PF1022 transcriptional regulatory protein, asnC family in Pyrococcus furiosus

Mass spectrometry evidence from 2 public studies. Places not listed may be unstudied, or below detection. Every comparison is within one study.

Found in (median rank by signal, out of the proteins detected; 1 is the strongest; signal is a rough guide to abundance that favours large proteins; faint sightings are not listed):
  cultured cells: #170 of 780 (2 studies, 160 to 180)

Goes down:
  severe heat shock (1 h) vs control [Pyrococcus furiosus DSM 3638 cells]: 2.2x (n=2)
  severe heat shock (2 h) vs control [Pyrococcus furiosus DSM 3638 cells]: 2.2x (n=2)
  severe heat shock (3 h) vs control [Pyrococcus furiosus DSM 3638 cells]: 2.5x (n=2)